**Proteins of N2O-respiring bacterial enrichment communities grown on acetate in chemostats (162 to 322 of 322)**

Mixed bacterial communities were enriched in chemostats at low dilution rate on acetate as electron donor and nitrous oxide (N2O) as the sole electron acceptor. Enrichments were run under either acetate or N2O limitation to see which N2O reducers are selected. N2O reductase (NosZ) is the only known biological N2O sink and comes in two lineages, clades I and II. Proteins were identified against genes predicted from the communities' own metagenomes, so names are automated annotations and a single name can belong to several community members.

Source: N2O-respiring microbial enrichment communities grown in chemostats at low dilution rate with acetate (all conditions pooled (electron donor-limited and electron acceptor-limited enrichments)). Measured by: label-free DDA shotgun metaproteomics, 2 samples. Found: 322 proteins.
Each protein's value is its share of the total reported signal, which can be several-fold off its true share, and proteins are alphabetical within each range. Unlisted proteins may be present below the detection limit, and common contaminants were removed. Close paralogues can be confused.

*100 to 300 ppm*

| id | protein name | matched species |
| --- | --- | --- |
| metaerg.pl | Receptor family ligand binding region Periplasmic binding protein domain Periplasmic binding protein | s__B7_sp001889605 len=391 |
| metaerg.pl | Receptor family ligand binding region Periplasmic binding protein domain Periplasmic binding protein | s__Ensifer_adhaerens_A len=383 |
| metaerg.pl | MaoC like domain N-terminal half of MaoC dehydratase | s__Caenispirillum_salinarum len=149 |
| metaerg.pl | Pilin-like competence factor ComP | s__Acinetobacter_tjernbergiae len=174 |
| metaerg.pl | NMT1/THI5 like Bacterial extracellular solute-binding proteins%2C family 3 | s__Paracoccus_alkenifer len=271 |
| metaerg.pl | Ketol-acid reductoisomerase (NADP(+)) | s__Pseudorhodobacter_B_sp000176015 len=340 |
| metaerg.pl | hypothetical protein | s__Pseudoxanthomonas_suwonensis_B len=193 |
| metaerg.pl | Receptor family ligand binding region Periplasmic binding protein domain Periplasmic binding protein | s__Ensifer_sp001695855 len=383 |
| metaerg.pl | Methyl-accepting chemotaxis protein (MCP) signalling domain | s__Chromobacterium_haemolyticum len=583 |
| metaerg.pl | 50S ribosomal protein L31 | s__UBA10365_sp003536295 len=73 |
| metaerg.pl | TonB-dependent Receptor Plug Domain TonB dependent receptor | s__Thermomonas_fusca len=795 |
| metaerg.pl | Bacterial extracellular solute-binding proteins%2C family 3 | s__Mesorhizobium_A_sp002336975 len=275 |
| metaerg.pl | Glutamate/aspartate import solute-binding protein | s__Aminobacter_sp001424795 len=303 |
| metaerg.pl | TonB-dependent siderophore receptor | s__Thauera_sp000310145 len=706 |
| metaerg.pl | Periplasmic dipeptide transport protein | s__Cereibacter_changlensis len=532 |
| metaerg.pl | Large polyvalent protein-associated domain 7 | s__Polaromonas_naphthalenivorans len=453 |
| metaerg.pl | Succinate dehydrogenase iron-sulfur subunit | s__Defluviimonas_B_alba len=258 |

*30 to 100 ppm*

| gene or accession | protein name | matched species |
| --- | --- | --- |
| metaerg.pl | ATP synthase subunit alpha | s__Bdellovibrio_bacteriovorus_A len=508 |
| metaerg.pl | Putative ABC transporter arginine-binding protein 2 | s__Ochrobactrum_anthropi len=296 |
| metaerg.pl | putative 2-aminoethylphosphonate ABC transporter%2C periplasmic 2-aminoethylphosphonate-binding protein | s__Pseudaminobacter_salicylatoxidans len=348 |
| metaerg.pl | hypothetical protein | s__Delta-02_sp003506795 len=123 |
| metaerg.pl | Aldehyde dehydrogenase | s__Rhodoferax_sp002251855 len=433 |
| metaerg.pl | Putative monooxygenase YdhR | s__Thiocapsa_sp002423035 len=100 |
| metaerg.pl | Putative KHG/KDPG aldolase | s__Donghicola_tyrosinivorans len=215 |
| metaerg.pl | Cold shock-like protein CspC | s__Chryseobacterium_A_sp002197835 len=63 |
| metaerg.pl | Bifunctional enzyme NodQ | s__Par-f-2_sp003034845 len=203 |
| metaerg.pl | Ribbon-helix-helix protein%2C copG family | s__UBA2239_sp002347615 len=79 |
| metaerg.pl | methionine-R-sulfoxide reductase peptide-methionine (S)-S-oxide reductase | s__Lysobacter_B_sp002798275 len=443 |
| metaerg.pl | Asparaginase Peptidase family S51 | s__Luteimonas_mephitis len=654 |
| metaerg.pl | POTRA domain%2C ShlB-type Haemolysin secretion/activation protein ShlB/FhaC/HecB | s__Sulfitobacter_noctilucicola len=581 |
| metaerg.pl | Stage 0 sporulation protein J | s__Ferruginibacter_sp002352045 len=303 |
| metaerg.pl | hypothetical protein | s__Rhodoferax_antarcticus len=168 |
| metaerg.pl | GAF domain GAF domain GAF domain HD domain HD domain | s__Rugosibacter_sp002842395 len=557 |
| metaerg.pl | Nucleoside diphosphate kinase | s__Ahniella_affigens len=141 |
| metaerg.pl | Glycosyl transferase family 2 Glycosyltransferase like family 2 | s__Holophaga_foetida len=507 |
| metaerg.pl | Bacterial extracellular solute-binding protein Bacterial extracellular solute-binding protein Bacterial extracellular solute-binding protein | s__QY30_sp002440945 len=350 |
| metaerg.pl | hypothetical protein | s__Pseudophaeobacter_sp001457775 len=134 |
| metaerg.pl | Universal stress protein F | s__Marinosulfonomonas_sp003535335 len=135 |
| metaerg.pl | hypothetical protein | s__Desulfobacter_vibrioformis len=275 |
| metaerg.pl | hypothetical protein | s__YD12-FULL-61-37_sp001801995 len=201 |
| metaerg.pl | NADH dehydrogenase [ubiquinone] iron-sulfur protein 6%2C mitochondrial | s__Pseudorhodobacter_A_sp001828855 len=61 |
| metaerg.pl | Cobalt-precorrin-5A hydrolase | s__Accumulibacter_sp000584975 len=249 |
| metaerg.pl | UTP--glucose-1-phosphate uridylyltransferase | s__Kandeliimicrobium_roseum len=295 |
| metaerg.pl | Por secretion system C-terminal sorting domain | s__Chryseobacterium_A_koreense len=517 |
| metaerg.pl | OmpA family Outer membrane protein beta-barrel domain | s__Lysobacter_enzymogenes len=363 |
| metaerg.pl | Periplasmic binding proteins and sugar binding domain of LacI family Periplasmic binding protein domain | s__Limimaricola_soesokkakensis len=296 |
| metaerg.pl | hypothetical protein | s__Solimicrobium_silvestre len=366 |
| metaerg.pl | Isocitrate dehydrogenase | s__Gulbenkiania_indica len=387 |
| metaerg.pl | ATP-grasp domain ATP-grasp in the biosynthetic pathway with Ter operon Carbamoyl-phosphate synthase L chain%2C ATP binding domain | s__Vecturithrix_granuli len=362 |
| metaerg.pl | hypothetical protein | s__UBA6776_sp002453155 len=163 |
| metaerg.pl | WYL domain | s__Pelomonas_depolymerans len=304 |
| metaerg.pl | CRISPR-associated protein%2C CT1132 family CRISPR-associated protein Cas7/Csd2%2C subtype I-C/DVULG | s__Azoarcus_C_communis_B len=271 |
| metaerg.pl | type I restriction-modification system%2C M subunit | s__Nitrosomonas_mobilis len=1042 |
| metaerg.pl | Putative lipoprotein YfiB | s__Bordetella_C_sp002261215 len=160 |
| metaerg.pl | Glutamine synthetase | s__PHEC01_sp002841115 len=469 |
| metaerg.pl | Sel1 repeat | s__Aromatoleum_sp001274695 len=170 |
| metaerg.pl | Carbonic anhydrase | s__Bdellovibrio_sp002209355 len=292 |
| metaerg.pl | Periplasmic dipeptide transport protein | s__Neomegalonema_perideroedes len=531 |
| metaerg.pl | Protein of unknown function (DUF1302) | s__Arenimonas_sp003024235 len=650 |
| metaerg.pl | Glutathione hydrolase proenzyme | s__YLY08_sp003057885 len=575 |
| metaerg.pl | Outer membrane efflux protein | s__AKCV01_sp000272025 len=507 |
| metaerg.pl | Dihydroxy-acid dehydratase | s__Defluviimonas_B_sp002423245 len=577 |
| metaerg.pl | Elongation factor G | s__Aquamicrobium_manganicus len=696 |
| metaerg.pl | Translation initiation factor IF-2 | s__Moheibacter_sediminis len=924 |
| metaerg.pl | hypothetical protein | s__Rugosibacter_aromaticivorans len=86 |
| metaerg.pl | Ribonuclease VapC2 | s__2-02-FULL-66-14_sp001770475 len=135 |
| metaerg.pl | Dihydrolipoyllysine-residue acetyltransferase component of pyruvate dehydrogenase complex | s__Thauera_phenolivorans len=557 |
| metaerg.pl | type I site-specific deoxyribonuclease%2C HsdR family | s__RS62_sp000496475 len=1033 |
| metaerg.pl | Putative anti-sigma factor antagonist BtrV | s__FEN-921_sp003153975 len=110 |
| metaerg.pl | Ribonuclease VapC22 | s__Accumulibacter_phosphatis_E len=132 |
| metaerg.pl | Dihydropteroate synthase | s__Undibacterium_sp002482715 len=275 |
| metaerg.pl | hypothetical protein | s__Methanoperedens_sp002487355 len=362 |
| metaerg.pl | Uncharacterized 14.9 kDa protein in rep-hol intergenic region | s__Allorhizobium_sp002796995 len=131 |
| metaerg.pl | Respiratory nitrate reductase 2 beta chain | s__Rhodobacter_D_sp002421605 len=506 |
| metaerg.pl | ATP-dependent Clp protease ATP-binding subunit ClpX | s__Aquamicrobium_A_sp000526635 len=423 |
| metaerg.pl | hypothetical protein | s__Thauera_sp002422685 len=252 |
| metaerg.pl | Ribbon-helix-helix protein%2C copG family | s__Acidithiobacillus_ferrooxidans_A len=92 |
| metaerg.pl | Uncharacterized signaling protein PA1727 | s__Comamonas_C_sp001725255 len=595 |
| metaerg.pl | 60 kDa chaperonin | s__Stenotrophomonas_sp002345545 len=230 |
| metaerg.pl | Putative MetA-pathway of phenol degradation | s__Candidimonas_bauzanensis len=296 |
| metaerg.pl | Putative KHG/KDPG aldolase | s__Marinovum_algicola len=215 |
| metaerg.pl | Glycine betaine-binding protein YehZ | s__Tranquillimonas_alkanivorans len=302 |
| metaerg.pl | Putative cyclase | s__Paracoccus_chinensis len=271 |
| metaerg.pl | Peptidyl-prolyl cis-trans isomerase B | s__Aquimonas_sp002352135 len=215 |
| metaerg.pl | Purine-binding protein BAB2_0673 | s__Chelativorans_sp000014245 len=355 |
| metaerg.pl | hypothetical protein | s__Duganella_sp001423125 len=270 |
| metaerg.pl | TonB-linked outer membrane protein%2C SusC/RagA family TonB-dependent outer membrane receptor%2C SusC/RagA subfamily%2C signature region | s__Chishuiella_changwenlii len=1083 |
| metaerg.pl | Cyclic beta-(1%2C2)-glucan synthase NdvB | s__Simplicispira_A_suum len=916 |
| metaerg.pl | Glyceraldehyde-3-phosphate dehydrogenase | s__Rhodobacter_A_azotoformans len=333 |
| metaerg.pl | Glyceraldehyde-3-phosphate dehydrogenase | s__Rhodobacter_A_sphaeroides len=333 |
| metaerg.pl | hypothetical protein | s__Thiomonas_sp000733775 len=76 |
| metaerg.pl | Elongation factor Tu | s__Vaginella_massiliensis len=395 |
| metaerg.pl | Electron transfer flavoprotein subunit alpha | s__Rhodobacter_maris len=308 |
| metaerg.pl | hypothetical protein | s__Azovibrio_restrictus_A len=125 |
| metaerg.pl | hypothetical protein | s__Tepidiphilus_margaritifer len=74 |
| metaerg.pl | UDP-N-acetylglucosamine 2-epimerase homolog | s__UBA997_sp002291945 len=376 |

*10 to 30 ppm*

| gene or accession | protein name | organism |
| --- | --- | --- |
| metaerg.pl | ATP synthase subunit beta | s__Lysobacter_B_sp002798255 len=314 |
| metaerg.pl | Homogentisate 1%2C2-dioxygenase | s__Thermomonas_hydrothermalis len=431 |
| metaerg.pl | Methylmalonyl-CoA mutase | s__Aquamicrobium_defluvii len=716 |
| metaerg.pl | Adenylosuccinate lyase | s__PXYK01_sp003012745 len=433 |
| metaerg.pl | prevent-host-death family protein | s__32-67-11_sp000696225 len=93 |
| metaerg.pl | NAD dependent epimerase/dehydratase family RmlD substrate binding domain | s__Pseudomonas_E_punonensis len=285 |
| metaerg.pl | NADP-specific glutamate dehydrogenase | s__Thauera_aromatica len=447 |
| metaerg.pl | Nucleoside diphosphate kinase | s__Mesorhizobium_loti_A len=140 |
| metaerg.pl | Guanine deaminase | s__Rivicola_pingtungensis len=457 |
| metaerg.pl | Phage Tail Collar Domain | s__Kosakonia_radicincitans len=264 |
| metaerg.pl | TonB-linked outer membrane protein%2C SusC/RagA family TonB-dependent outer membrane receptor%2C SusC/RagA subfamily%2C signature region | s__UBA7612_sp002430925 len=1015 |
| metaerg.pl | 60 kDa chaperonin 1 | s__Mesorhizobium_A_australicum len=547 |
| metaerg.pl | putative CRISPR-associated protein%2C VVA1548 family | s__Accumulibacter_phosphatis_B len=501 |
| metaerg.pl | EcoRII C terminal | s__Rhodoferax_sp002413825 len=408 |
| metaerg.pl | hypothetical protein | s__Calothrix_sp001904745 len=126 |
| metaerg.pl | hypothetical protein | s__UBA4656_sp002405525 len=214 |
| metaerg.pl |  | s__Uliginosibacterium_gan... |
| metaerg.pl | Methyltransferase domain Methyltransferase domain | s__GCA-2402105_sp002402105 len=374 |
| metaerg.pl | hypothetical protein | s__GCA-002840015_sp002782905 len=148 |
| metaerg.pl | Periplasmic binding proteins and sugar binding domain of LacI family Periplasmic binding protein-like domain Periplasmic binding protein domain | s__SZUA-467_sp003252455 len=353 |
| metaerg.pl | Bacterial extracellular solute-binding proteins%2C family 5 Middle | s__Paracoccus_sp001447385 len=515 |
| metaerg.pl | Ferredoxin--NADP reductase | s__Azoarcus_A_tolulyticus len=258 |
| metaerg.pl | Periplasmic binding protein | s__Aminobacter_sp001724355 len=436 |
| metaerg.pl | Restriction endonuclease BglII | s__Gallionella_sp001801105 len=212 |
| metaerg.pl | hypothetical protein | s__Bdellovibrio_A_exovorus len=138 |
| metaerg.pl | Bacterial extracellular solute-binding protein Bacterial extracellular solute-binding protein | s__Zavarzinia_compransoris_A len=344 |
| metaerg.pl | hypothetical protein | s__Thauera_sp002354895 len=315 |
| metaerg.pl | 30S ribosomal protein S10 | s__Fulvimarina_sp002700095 len=102 |
| metaerg.pl |  | s__Geothermobacter_sp002898515 len=111 |
| metaerg.pl | Universal stress protein F | s__Oceanibaculum_nanhaiense len=136 |
| metaerg.pl | Hexameric tyrosine-coordinated heme protein (HTHP) | s__Gemmobacter_A_megaterium len=77 |
| metaerg.pl | Tellurite resistance protein TerB | s__Thiobacillus_sp001897675 len=334 |
| metaerg.pl | Copper binding proteins%2C plastocyanin/azurin family Cupredoxin-like domain | s__Parapedobacter_indicus len=174 |
| metaerg.pl | Probable monothiol glutaredoxin 2 | s__TH137_sp003060865 len=119 |
| metaerg.pl | Solute-binding protein Veis_3954 | s__Nitratireductor_indicus len=194 |
| metaerg.pl | hypothetical protein | s__Limnohabitans_sp002282445 len=241 |
| metaerg.pl | Fumarate hydratase class II | s__Rhodobacter_D_sp002842855 len=464 |
| metaerg.pl | GYF domain 2 | s__Herminiimonas_sp003132085 len=125 |
| metaerg.pl | GAF domain Type II/IV secretion system protein Type II secretion system (T2SS)%2C protein E%2C N-terminal domain | s__Ga0074130_sp001464495 len=792 |
| metaerg.pl | Carboxypeptidase regulatory-like domain TonB-dependent Receptor Plug Domain TonB dependent receptor | s__Pseudoxanthomonas_A_sp900104255 len=1001 |
| metaerg.pl | Chemotaxis phosphatase CheX | s__Magnetospirillum_A_magneticum len=176 |
| metaerg.pl | 50S ribosomal protein L19 | s__Pseudoxanthomonas_A_sp001427585 len=122 |

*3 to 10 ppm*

| gene or accession | description | matched species |
| --- | --- | --- |
| metaerg.pl | Catalase | s__Stenotrophomonas_daejeonensis len=494 |
| metaerg.pl | General L-amino acid-binding periplasmic protein AapJ | s__Mesorhizobium_plurifarium len=344 |
| metaerg.pl | Phage integrase family | s__SCGC-AAA027-K21_sp003058465 len=314 |
| metaerg.pl | Domain of unknown function (DUF4139) | s__Arenimonas_donghaensis len=495 |
| metaerg.pl | Dipeptidyl-peptidase 5 | s__Arenimonas_sp001724815 len=685 |
| metaerg.pl | Histidine phosphatase superfamily (branch 1) | s__Methylomonas_methanica_B len=230 |
| metaerg.pl | Outer membrane protein beta-barrel family TonB-dependent Receptor Plug Domain TonB dependent receptor | s__Litoreibacter_albidus len=653 |
| metaerg.pl | hypothetical protein | s__Labrys_sp001676615 len=517 |
| metaerg.pl | NADP-specific glutamate dehydrogenase | s__Tabrizicola_aquatica len=449 |
| metaerg.pl | Starch-binding associating with outer membrane SusD family | s__46-32_sp001898485 len=466 |
| metaerg.pl | ParD-like antitoxin of type II bacterial toxin-antitoxin system | s__UBA6560_sp003013695 len=81 |
| metaerg.pl | NMT1/THI5 like | s__Pararhizobium_sp001424985 len=176 |
| metaerg.pl | Metallo-beta-lactamase superfamily | s__Arenimonas_composti len=244 |
| metaerg.pl | 60 kDa chaperonin | s__Xanthomonas_A_translucens len=182 |

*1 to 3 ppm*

| id | name | matched species |
| --- | --- | --- |
| metaerg.pl | putative toxin-antitoxin system antitoxin component%2C TIGR02293 family | s__Thauera_sp003446655 len=150 |
| metaerg.pl | ATP synthase subunit alpha | s__Lysobacter_sp001830245 len=435 |
| metaerg.pl | ATP-grasp domain | s__Roseobacter_denitrificans len=539 |
| metaerg.pl | Methyl-accepting chemotaxis protein NahY | s__UTPRO2_sp003105015 len=536 |
| metaerg.pl | Nitrite reductase | s__QEKM01_sp003096555 len=573 |
| metaerg.pl | Malate dehydrogenase | s__Acidovorax_B_soli len=328 |
| metaerg.pl | Methylcrotonoyl-CoA carboxylase subunit alpha%2C mitochondrial | s__UBA9957_sp001770955 len=672 |

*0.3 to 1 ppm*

| gene or accession | description | organism |
| --- | --- | --- |
| metaerg.pl | ATP synthase subunit beta | s__Ferruginibacter_sp003455235 len=501 |
| metaerg.pl | Chaperone protein DnaK | s__UBA8621_sp001898505 len=636 |